== Protein rapunzel (rpz), Danio rerio ==

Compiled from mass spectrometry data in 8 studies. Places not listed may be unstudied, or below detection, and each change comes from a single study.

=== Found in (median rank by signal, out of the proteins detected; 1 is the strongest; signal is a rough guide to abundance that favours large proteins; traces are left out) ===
brain  #400 of 800 (1 study)
retina  #520 of 1300 (1 study)
atrium  #1400 of 5300 (1 study)
ventricle  #1500 of 5000 (1 study)
PAC2 cells  #2500 of 6400 (1 study)
liver  #2300 of 5200 (1 study)
larval trunk  #2500 of 5700 (1 study)
sperm  #3000 of 4700 (1 study)
embryo  #4200 of 7700 (1 study)